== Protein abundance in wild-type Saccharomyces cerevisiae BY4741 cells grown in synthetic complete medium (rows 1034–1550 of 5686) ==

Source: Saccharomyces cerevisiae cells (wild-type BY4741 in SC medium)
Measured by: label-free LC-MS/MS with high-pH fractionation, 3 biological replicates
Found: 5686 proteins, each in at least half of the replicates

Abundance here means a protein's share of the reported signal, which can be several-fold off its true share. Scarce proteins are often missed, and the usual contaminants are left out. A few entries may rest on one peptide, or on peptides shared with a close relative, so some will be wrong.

1034. CCT6_2 [A0A6C1E2M1]  95 ppm
1035. RPA135 [P22138]  95 ppm
1036. ARC35 [P53731]  95 ppm
1037. SHE3 [H0GCI4]  95 ppm
1038. SYG1 [P40528]  95 ppm
1039. YNR021W [P53723]  94 ppm
1040. MDY2 [Q12285]  94 ppm
1041. ETT1 [C7GLH8]  94 ppm
1042. RBL2 [P48606]  94 ppm
1043. MYO2 [P19524]  94 ppm
1044. YGL117W [P53133]  94 ppm
1045. VIN7_7647 [H0GW11]  94 ppm
1046. CHO2_2 [A0A6C1E9G2]  94 ppm
1047. RET3 [P53600]  93 ppm
1048. VIN7_9553 [H0H074]  93 ppm
1049. PRB1 [P09232]  93 ppm
1050. VIN7_6622 [H0GTN4]  93 ppm
1051. FRD1_2 [A0A6C1E6I8]  93 ppm
1052. PUP3 [P25451]  92 ppm
1053. ERP1 [Q05359]  92 ppm
1054. LYS2 [P07702]  92 ppm
1055. NUP192 [P47054]  92 ppm
1056. GSH2 [Q08220]  92 ppm
1057. RPN9 [Q04062]  92 ppm
1058. XPT1 [P47165]  91 ppm
1059. AIP1_1 [A0A6C1DXH5]  91 ppm
1060. MIS1 [P09440]  91 ppm
1061. VMA7 [P39111]  91 ppm
1062. STO1 [P34160]  91 ppm
1063. PSE1 [P32337]  91 ppm
1064. GDI1_2 [A0A6C1E5T5]  91 ppm
1065. MDH2 [P22133]  91 ppm
1066. RET2 [P43621]  91 ppm
1067. ACO2_2 [A0A6C1E9X8]  90 ppm
1068. EDE1 [P34216]  90 ppm
1069. RAS2 [A0A8B8UYP8]  90 ppm
1070. CRM1 [P30822]  90 ppm
1071. ZRC1 [P20107]  90 ppm
1072. TMA22 [A6ZPY2]  90 ppm
1073. HSP26 [C7GQI7]  90 ppm
1074. HAM1 [P47119]  90 ppm
1075. SCY_5785 [A6ZWV8]  90 ppm
1076. CDC53 [Q12018]  90 ppm
1077. PRS3 [P38689]  89 ppm
1078. VIN7_7716 [H0GW69]  89 ppm
1079. RNA1 [P11745]  89 ppm
1080. RPN11 [P43588]  89 ppm
1081. KRE33 [P53914]  89 ppm
1082. SIR2 [P06700]  89 ppm
1083. IFA38 [P38286]  89 ppm
1084. NOP7_2 [A0A6C1E8Z8]  88 ppm
1085. COX6 [P00427]  88 ppm
1086. PAP2 [P53632]  88 ppm
1087. OLE1_2 [A0A6C1E800]  88 ppm
1088. AYR1 [P40471]  88 ppm
1089. RPN13 [O13563]  88 ppm
1090. RNR3 [P21672]  88 ppm
1091. OPI3 [P05375]  88 ppm
1092. DUT1 [P33317]  88 ppm
1093. ARP2 [P32381]  88 ppm
1094. HEM1 [P09950]  87 ppm
1095. KRI1 [P42846]  87 ppm
1096. RPN10 [P38886]  87 ppm
1097. SEC14_2 [A0A6C1EDR2]  87 ppm
1098. VIN7_5626 [H0GRB9]  87 ppm
1099. VIN7_10215 [H0H1Q6]  87 ppm
1100. PRE1 [P22141]  87 ppm
1101. HEM2 [P05373]  87 ppm
1102. VIN7_1307 [H0GF07]  87 ppm
1103. BRR2 [P32639]  87 ppm
1104. ATP17 [Q06405]  86 ppm
1105. ROK1 [P45818]  86 ppm
1106. SKP1 [P52286]  86 ppm
1107. VIN7_8278 [H0GXD1]  86 ppm
1108. PEX14 [P53112]  86 ppm
1109. UBC13 [P52490]  86 ppm
1110. RNQ1 [P25367]  86 ppm
1111. NIT3 [P49954]  86 ppm
1112. VIN7_9165 [H0GZC0]  86 ppm
1113. CHO2 [P05374]  86 ppm
1114. NOP4 [P37838]  85 ppm
1115. GBP2 [P25555]  85 ppm
1116. OST1 [P41543]  85 ppm
1117. PIS1 [P06197]  85 ppm
1118. URB2 [P47108]  85 ppm
1119. MCM3 [P24279]  85 ppm
1120. KRE2 [P27809]  85 ppm
1121. YJL068C [P40363]  85 ppm
1122. BAP3 [P41815]  85 ppm
1123. CDC37_2 [A0A6C1E2K4]  85 ppm
1124. ENT3 [P47160]  84 ppm
1125. MSC7 [P38694]  84 ppm
1126. SRV2_2 [A0A6C1EE52]  84 ppm
1127. GRS66_009091 [A0A6C1EB31]  84 ppm
1128. VIN7_0474 [H0GD08]  84 ppm
1129. KTR4 [P38131]  84 ppm
1130. STF2 [P16965]  84 ppm
1131. ERG4 [P25340]  84 ppm
1132. KTR1 [P27810]  84 ppm
1133. MYO5 [A6ZMG6]  84 ppm
1134. PET309 [P32522]  84 ppm
1135. TCB3 [Q03640]  83 ppm
1136. VMA11 [P32842]  83 ppm
1137. YLR118C [Q12354]  83 ppm
1138. YMR027W [Q04371]  83 ppm
1139. HIS7_2 [A0A6C1E791]  83 ppm
1140. TIF4632 [P39936]  83 ppm
1141. VIN7_7808 [H0GWE4]  83 ppm
1142. YHM2 [Q04013]  83 ppm
1143. URA7 [P28274]  82 ppm
1144. MRPL24 [P36525]  82 ppm
1145. IRC24 [P40580]  82 ppm
1146. HPT1 [Q04178]  82 ppm
1147. GRX3 [Q03835]  82 ppm
1148. TSL1_2 [A0A6C1EE11]  82 ppm
1149. TPM2 [P40414]  82 ppm
1150. APE3_2 [A0A6C1E632]  82 ppm
1151. PHB2 [P50085]  82 ppm
1152. HEM15 [P16622]  82 ppm
1153. VIN7_6057 [H0GSC7]  82 ppm
1154. GLO2 [Q05584]  82 ppm
1155. PRX1 [P34227]  82 ppm
1156. IGO2 [Q9P305]  81 ppm
1157. TMA17 [Q12513]  81 ppm
1158. RFA1 [P22336]  81 ppm
1159. SPT5 [P27692]  81 ppm
1160. VIN7_10625 [H0H2P5]  81 ppm
1161. ASP1 [P38986]  81 ppm
1162. GYP6 [P32806]  81 ppm
1163. SWP1 [Q02795]  81 ppm
1164. ACS1 [Q01574]  81 ppm
1165. PDX3_2 [A0A6C1E504]  81 ppm
1166. TVP38 [A7A047]  81 ppm
1167. LSM4 [P40070]  81 ppm
1168. ATO2 [P32907]  80 ppm
1169. BRX1 [Q08235]  80 ppm
1170. BCY1 [P07278]  80 ppm
1171. DEF1_2 [A0A6C1EB78]  80 ppm
1172. RPT5 [P33297]  80 ppm
1173. SSO2 [P39926]  80 ppm
1174. TY1A-JR2 [P47099]  80 ppm
1175. TMA20 [P89886]  80 ppm
1176. YMR130W [Q04223]  80 ppm
1177. CHA1 [P25379]  80 ppm
1178. COX2 [P00410]  80 ppm
1179. VIN7_10378 [H0H238]  80 ppm
1180. GPN2 [Q08726]  79 ppm
1181. THO1 [P40040]  79 ppm
1182. MNP1 [C7GW43]  79 ppm
1183. UGA2 [P38067]  79 ppm
1184. LSO2 [Q3E772]  79 ppm
1185. GCV1 [P48015]  79 ppm
1186. NIP7 [Q08962]  79 ppm
1187. COX4 [P04037]  79 ppm
1188. YIP3 [P53633]  79 ppm
1189. ZPS1 [Q12512]  78 ppm
1190. KAP104 [P38217]  78 ppm
1191. CIC1_2 [A0A6C1EG26]  78 ppm
1192. TAF14 [P35189]  78 ppm
1193. RGI2 [A6ZVL3]  78 ppm
1194. VAC8 [P39968]  78 ppm
1195. CCT4 [P39078]  78 ppm
1196. BNA1 [P47096]  78 ppm
1197. VIN7_9394 [H0GZV1]  78 ppm
1198. ADE16_1 [A0A6C1DVB9]  77 ppm
1199. HIS6 [P40545]  77 ppm
1200. PIK1 [P39104]  77 ppm
1201. FES1 [P38260]  77 ppm
1202. BDH1 [P39714]  77 ppm
1203. VIN7_9318 [H0GZN7]  77 ppm
1204. NMD3 [P38861]  77 ppm
1205. MCK1 [P21965]  77 ppm
1206. ISM1 [P48526]  77 ppm
1207. SLM1 [P40485]  77 ppm
1208. NOP12_2 [A0A6C1EGT4]  77 ppm
1209. COQ5 [P49017]  77 ppm
1210. VIN7_10041 [H0H1B9]  76 ppm
1211. RPS9A [O13516]  76 ppm
1212. RPO26 [P20435]  76 ppm
1213. SRP68 [P38687]  76 ppm
1214. HIS7 [P33734]  76 ppm
1215. FOL2 [P51601]  76 ppm
1216. YGR021W [P53212]  76 ppm
1217. RPC34 [P32910]  76 ppm
1218. KGD2 [C7GIQ3]  76 ppm
1219. RPN12 [P32496]  76 ppm
1220. ISN1 [Q99312]  76 ppm
1221. KEL1 [P38853]  76 ppm
1222. DIS3_2 [A0A6C1EFV9]  76 ppm
1223. RPO21_2 [A0A6C1E6C1]  76 ppm
1224. RRB1 [Q04225]  75 ppm
1225. TY1A-OL [Q92392]  75 ppm
1226. TY2B-LR2 [P0C2J5]  75 ppm
1227. ASI1 [P54074]  75 ppm
1228. CENPK1137D_4802 [N1P749]  75 ppm
1229. HOG1 [P32485]  75 ppm
1230. LDH1 [P38139]  75 ppm
1231. CAR2 [P07991]  75 ppm
1232. RRP8 [P38961]  75 ppm
1233. MET13 [P53128]  75 ppm
1234. CIT2 [P08679]  75 ppm
1235. AOS1 [Q06624]  74 ppm
1236. CDC42 [P19073]  74 ppm
1237. DUS1 [P53759]  74 ppm
1238. RSM27 [P53305]  74 ppm
1239. SSL1 [Q04673]  74 ppm
1240. VIP1_2 [A0A6C1EDD7]  74 ppm
1241. LYS2_2 [A0A6C1E4R7]  74 ppm
1242. RPC19 [P28000]  74 ppm
1243. GPI15 [P53961]  74 ppm
1244. PRS1 [P32895]  74 ppm
1245. RRP6 [Q12149]  74 ppm
1246. PNO1 [Q99216]  74 ppm
1247. RCF2 [P53721]  74 ppm
1248. LSM5 [P40089]  73 ppm
1249. KTR3 [P38130]  73 ppm
1250. ECM14 [P38836]  73 ppm
1251. NOG1 [Q02892]  73 ppm
1252. YKL033W-A [Q86ZR7]  73 ppm
1253. MCH1 [Q07376]  73 ppm
1254. NUG1 [P40010]  73 ppm
1255. ADE4 [P04046]  73 ppm
1256. TFS1 [P14306]  73 ppm
1257. TRM82 [Q03774]  73 ppm
1258. GRS66_011151 [A0A6C1EGG2]  73 ppm
1259. DEF1 [P35732]  73 ppm
1260. RBD2 [Q12270]  73 ppm
1261. GPH1 [P06738]  73 ppm
1262. GGA2 [P38817]  73 ppm
1263. SSP120 [P39931]  73 ppm
1264. VIN7_10260 [H0H1U3]  73 ppm
1265. IPI3 [P53877]  72 ppm
1266. SCRG_05031 [B3LT16]  72 ppm
1267. HIR1 [P32479]  72 ppm
1268. COX13 [P32799]  72 ppm
1269. ERG20 [P08524]  72 ppm
1270. VIN7_1367 [H0GF64]  72 ppm
1271. AIM9 [P40053]  72 ppm
1272. PTC2 [P39966]  72 ppm
1273. RPN5 [Q12250]  72 ppm
1274. YET3 [Q07451]  72 ppm
1275. IZH2 [Q12442]  72 ppm
1276. RPT1 [P33299]  72 ppm
1277. QCR7 [P00128]  72 ppm
1278. ALO1_2 [A0A6C1EEA0]  71 ppm
1279. PGD1 [P40356]  71 ppm
1280. RIP1 [P08067]  71 ppm
1281. CNM67 [P53865]  71 ppm
1282. GIM5 [Q04493]  71 ppm
1283. CDC37 [P06101]  71 ppm
1284. VIN7_7210 [H0GV16]  71 ppm
1285. ARC18 [Q05933]  71 ppm
1286. YJR085C [P47131]  71 ppm
1287. CRN1 [Q06440]  71 ppm
1288. SCRG_03370 [B3LP86]  71 ppm
1289. NUP57 [P48837]  71 ppm
1290. TSL1 [P38427]  71 ppm
1291. VIN7_8032 [H0GWX3]  71 ppm
1292. APE1 [P14904]  70 ppm
1293. VIN7_9807 [H0H0T9]  70 ppm
1294. NAT1_2 [A0A6C1E5A4]  70 ppm
1295. VIN7_8916 [H0GYR4]  70 ppm
1296. NUP1 [P20676]  70 ppm
1297. PAN5 [P38787]  70 ppm
1298. VPS17_2 [A0A6C1E7Y9]  70 ppm
1299. ARD1 [P07347]  70 ppm
1300. YBL036C [P38197]  70 ppm
1301. GSY2 [P27472]  70 ppm
1302. TRM112 [P53738]  70 ppm
1303. GCS1 [P35197]  70 ppm
1304. CDS1 [P38221]  70 ppm
1305. MTC1 [P47018]  70 ppm
1306. TIM50 [Q02776]  70 ppm
1307. CPT1 [P17898]  69 ppm
1308. SCRG_00598 [B3LGZ4]  69 ppm
1309. VIN7_8548 [H0GXY7]  69 ppm
1310. SEC21 [P32074]  69 ppm
1311. OLE1 [P21147]  69 ppm
1312. YAT1 [P80235]  69 ppm
1313. DBP3 [P20447]  69 ppm
1314. RCL1 [Q08096]  69 ppm
1315. RSE1_1 [A0A6C1DX47]  69 ppm
1316. PUP1 [P25043]  69 ppm
1317. NAT10 [H0H066]  69 ppm
1318. RPN14 [P53196]  68 ppm
1319. HEK2 [A6ZKR5]  68 ppm
1320. CYT1 [P07143]  68 ppm
1321. VIN7_6714 [H0GTW9]  68 ppm
1322. GRX5 [Q02784]  68 ppm
1323. SKT5 [P34226]  68 ppm
1324. FCY1 [Q12178]  68 ppm
1325. NAB6 [Q03735]  68 ppm
1326. ARC19 [P33204]  68 ppm
1327. SWI3 [P32591]  68 ppm
1328. REX4 [Q08237]  68 ppm
1329. NCE102 [Q12207]  68 ppm
1330. VIN7_5828 [H0GRT6]  68 ppm
1331. TCB2 [P48231]  68 ppm
1332. GPI13 [Q07830]  67 ppm
1333. CAK1 [P43568]  67 ppm
1334. ERG1 [P32476]  67 ppm
1335. VIN7_6036 [H0GSB0]  67 ppm
1336. DDR48 [P18899]  67 ppm
1337. VIN7_10347 [H0H216]  67 ppm
1338. PHO13 [P19881]  67 ppm
1339. RPO21 [P04050]  67 ppm
1340. CCP1 [P00431]  66 ppm
1341. PDR16 [P53860]  66 ppm
1342. TRM3_3 [A0A6C1E584]  66 ppm
1343. SEC18 [P18759]  66 ppm
1344. ERG3 [P32353]  66 ppm
1345. ETR1 [P38071]  66 ppm
1346. KAP120 [Q02932]  66 ppm
1347. SAM4 [Q08985]  66 ppm
1348. VIN7_8370 [H0GXJ4]  66 ppm
1349. LSM7 [P53905]  66 ppm
1350. CEG1 [Q01159]  66 ppm
1351. PMR1 [P13586]  66 ppm
1352. IKI3 [Q06706]  66 ppm
1353. MNN11 [P46985]  66 ppm
1354. YKE2 [P52553]  66 ppm
1355. SFA1 [P32771]  66 ppm
1356. AIM45_2 [A0A6C1EID0]  65 ppm
1357. USO1 [C7GT80]  65 ppm
1358. CCT6 [P39079]  65 ppm
1359. MDL2 [P33311]  65 ppm
1360. IST2 [P38250]  65 ppm
1361. TIM9 [O74700]  65 ppm
1362. MFB1_2 [A0A6C1E2L5]  65 ppm
1363. PRE7 [P23724]  65 ppm
1364. RPB4 [P20433]  65 ppm
1365. SMF3 [Q12078]  65 ppm
1366. SRP54 [P20424]  64 ppm
1367. TFG1 [P41895]  64 ppm
1368. CMK2 [P22517]  64 ppm
1369. VPS24 [P36095]  64 ppm
1370. RPF2 [P36160]  64 ppm
1371. NPA3 [P47122]  64 ppm
1372. TUB3 [P09734]  64 ppm
1373. EMC2 [P47133]  64 ppm
1374. CPA1 [P07258]  64 ppm
1375. SDS23 [A6ZUC0]  64 ppm
1376. EC1118_1O4_2971g [C8ZI52]  64 ppm
1377. ICE2 [P40499]  64 ppm
1378. TSC13 [Q99190]  64 ppm
1379. AWRI1631_80460 [B5VJS7]  64 ppm
1380. SOL2 [P37262]  64 ppm
1381. NBA1 [Q08229]  64 ppm
1382. AWRI1631_122380 [B5VNB6]  64 ppm
1383. VIN7_8058 [H0GWZ6]  64 ppm
1384. PEP1 [P32319]  64 ppm
1385. FSH1 [P38777]  64 ppm
1386. ADA2 [Q02336]  64 ppm
1387. PPA2 [P28239]  63 ppm
1388. POT1 [P27796]  63 ppm
1389. RPT2 [P40327]  63 ppm
1390. PYC1 [P11154]  63 ppm
1391. HRP1 [Q99383]  63 ppm
1392. ACK1 [Q07622]  63 ppm
1393. IDP2_2 [A0A6C1EBW8]  63 ppm
1394. SPT15 [P13393]  63 ppm
1395. GGC1 [P38988]  63 ppm
1396. VIN7_7516 [H0GVQ6]  63 ppm
1397. PEX19 [Q07418]  63 ppm
1398. LSB1 [P53281]  63 ppm
1399. YMR31 [P19955]  63 ppm
1400. SIP18 [P50263]  63 ppm
1401. PAN6 [P40459]  63 ppm
1402. GEF1_1 [A0A6C1DV45]  63 ppm
1403. ALG11 [P53954]  62 ppm
1404. AKR1 [P39010]  62 ppm
1405. COT1 [P32798]  62 ppm
1406. COQ1 [P18900]  62 ppm
1407. LEC1 [Q06839]  62 ppm
1408. SIP5_1 [A0A6C1DYF5]  62 ppm
1409. CTA1 [P15202]  62 ppm
1410. VIN7_5835 [H0GRU2]  62 ppm
1411. EMI2 [Q04409]  62 ppm
1412. YHI9 [P38765]  62 ppm
1413. STE2 [D6VTK4]  62 ppm
1414. SHP1 [P34223]  62 ppm
1415. GGA2_2 [A0A6C1EH36]  62 ppm
1416. CHD1 [P32657]  62 ppm
1417. MRI1 [A6ZWZ9]  61 ppm
1418. PRP43_2 [A0A6C1E6R5]  61 ppm
1419. LSG1_2 [A0A6C1E7J6]  61 ppm
1420. TY2B-DR1 [Q12472]  61 ppm
1421. YKU80 [Q04437]  61 ppm
1422. TRM3 [Q07527]  61 ppm
1423. VIN7_6893 [H0GUB5]  61 ppm
1424. MXR1-CA [Q96X00]  61 ppm
1425. SCRG_02799 [B3LMY9]  61 ppm
1426. MAK10 [Q02197]  61 ppm
1427. RRP12 [Q12754]  60 ppm
1428. RKI1 [A6ZNU5]  60 ppm
1429. GDE1 [Q02979]  60 ppm
1430. RFA2 [P26754]  60 ppm
1431. BNI1 [P41832]  60 ppm
1432. TMA64 [Q04600]  60 ppm
1433. ERG12 [P07277]  60 ppm
1434. YPR172W [Q06608]  60 ppm
1435. SQT1 [P35184]  60 ppm
1436. MCA1_2 [A0A6C1E836]  60 ppm
1437. CYB5 [P40312]  60 ppm
1438. MCM16 [Q12262]  60 ppm
1439. VIN7_7907 [H0GWM7]  60 ppm
1440. VIN7_9971 [H0H161]  60 ppm
1441. FMP41 [P53889]  60 ppm
1442. ERP4 [Q12450]  60 ppm
1443. KNS1 [P32350]  60 ppm
1444. VPS21 [P36017]  60 ppm
1445. INH1 [P01097]  59 ppm
1446. TAF5 [P38129]  59 ppm
1447. VIN7_8552 [H0GY01]  59 ppm
1448. CENPK1137D_3582 [N1P3P5]  59 ppm
1449. PCS60 [P38137]  59 ppm
1450. SLC1 [P33333]  59 ppm
1451. RPA12 [P32529]  59 ppm
1452. IDP2 [P41939]  59 ppm
1453. NBR9 [Q08954]  59 ppm
1454. MAM33 [P40513]  59 ppm
1455. VIN7_7885 [H0GWL0]  59 ppm
1456. YDL086W [Q07505]  58 ppm
1457. LCB1 [P25045]  58 ppm
1458. SEN1 [Q00416]  58 ppm
1459. DPL1_2 [A0A6C1E4Z8]  58 ppm
1460. RPA49 [Q01080]  58 ppm
1461. FKS1 [P38631]  58 ppm
1462. MDM38 [Q08179]  58 ppm
1463. IMH1 [Q06704]  58 ppm
1464. SRM1 [P21827]  58 ppm
1465. PFD1 [P46988]  58 ppm
1466. NPY1 [P53164]  58 ppm
1467. VIN7_1725 [H0GG65]  58 ppm
1468. UTP10 [P42945]  57 ppm
1469. MNN9 [P39107]  57 ppm
1470. YVH1 [Q02256]  57 ppm
1471. NFU1 [P32860]  57 ppm
1472. DAD2 [P36162]  57 ppm
1473. COQ2 [P32378]  57 ppm
1474. BNA6 [P43619]  57 ppm
1475. TRM8 [B3LH81]  57 ppm
1476. SRP102 [P36057]  57 ppm
1477. UTP30 [P36144]  57 ppm
1478. UBP1 [P25037]  57 ppm
1479. PGM1_2 [A0A6C1EBQ6]  57 ppm
1480. YAR1 [P46683]  57 ppm
1481. TED1 [P40533]  57 ppm
1482. VIN7_6009 [H0GS89]  57 ppm
1483. VIN7_0906 [H0GDL0]  57 ppm
1484. MIC10 [Q96VH5]  56 ppm
1485. RRP9 [Q06506]  56 ppm
1486. CUE1_2 [A0A6C1EDR8]  56 ppm
1487. ECM10 [P39987]  56 ppm
1488. SVL3 [Q03088]  56 ppm
1489. ADE2 [P21264]  56 ppm
1490. CET1_2 [A0A6C1EH75]  56 ppm
1491. PRD1 [P25375]  56 ppm
1492. NOP15 [P53927]  56 ppm
1493. NOP6 [Q07623]  56 ppm
1494. SDS22 [P36047]  56 ppm
1495. DLD2 [P46681]  56 ppm
1496. BUD23 [P25627]  56 ppm
1497. VAC14 [Q06708]  56 ppm
1498. SCRG_05211 [B3LTP0]  56 ppm
1499. MAK3 [Q03503]  56 ppm
1500. TUP1 [P16649]  56 ppm
1501. RAP1 [P11938]  56 ppm
1502. MLF3 [P32047]  56 ppm
1503. MSC1 [Q03104]  56 ppm
1504. SPC2 [Q04969]  56 ppm
1505. CAR1 [P00812]  56 ppm
1506. RDL1 [Q12305]  55 ppm
1507. VIN7_4542 [H0GNN4]  55 ppm
1508. VIN7_8870 [H0GYN6]  55 ppm
1509. IMD2 [P38697]  55 ppm
1510. RLP7 [P40693]  55 ppm
1511. PBS2 [P08018]  55 ppm
1512. NUT1_2 [A0A6C1E8P7]  55 ppm
1513. RFS1 [P38234]  55 ppm
1514. PUF3 [Q07807]  55 ppm
1515. LSC2 [P53312]  55 ppm
1516. VIN7_9790 [H0H0S6]  55 ppm
1517. STH1 [P32597]  55 ppm
1518. APE1_2 [A0A6C1EBS1]  55 ppm
1519. SSA4 [P22202]  55 ppm
1520. YCK2 [P23292]  55 ppm
1521. EC1118_1F14_1266g [C8Z7W5]  55 ppm
1522. SYP1 [P25623]  55 ppm
1523. VPS34 [P22543]  55 ppm
1524. VIN7_2239 [H0GHI4]  55 ppm
1525. DIM1 [P41819]  54 ppm
1526. NNT1 [Q05874]  54 ppm
1527. GRS66_007751 [A0A6C1E8E3]  54 ppm
1528. PSK1_3 [A0A6C1E2J7]  54 ppm
1529. SPT4 [P32914]  54 ppm
1530. MAD2 [P40958]  54 ppm
1531. INO1 [P11986]  54 ppm
1532. NPC2 [Q12408]  54 ppm
1533. SVF1 [Q05515]  54 ppm
1534. SMP3 [Q04174]  54 ppm
1535. ERG26 [P53199]  54 ppm
1536. RPL9B [P51401]  54 ppm
1537. VIN7_6961 [H0GUH0]  54 ppm
1538. GET4 [Q12125]  54 ppm
1539. RBG2 [P53295]  54 ppm
1540. EIS1 [Q05050]  54 ppm
1541. GRS66_009463 [A0A6C1ECM1]  53 ppm
1542. ALT1 [P52893]  53 ppm
1543. VIN7_10481 [H0H2C1]  53 ppm
1544. MAS2 [P11914]  53 ppm
1545. AIM2 [P39721]  53 ppm
1546. RSP5 [P39940]  53 ppm
1547. GRS66_009835 [A0A6C1ED41]  53 ppm
1548. KRE5 [P22023]  53 ppm
1549. NIF3 [P53081]  53 ppm
1550. FMP52 [P40008]  53 ppm